A0A131Y8Y7 – putative ubiquitin c-terminal hydrolase uchl1, Ixodes ricinus

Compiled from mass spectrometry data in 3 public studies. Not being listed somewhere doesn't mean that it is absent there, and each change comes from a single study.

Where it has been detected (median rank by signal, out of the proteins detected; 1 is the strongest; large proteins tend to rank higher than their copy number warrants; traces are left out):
* midgut	#360 of 800 (3 studies, 200 to 390)

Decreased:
* midgut of adult female Ixodes ricinus ticks; 3 days of feeding vs unfed: 3.5× (n=3)
* midgut of adult female Ixodes ricinus ticks; 11 days after detachment vs unfed: 2.7× (n=3)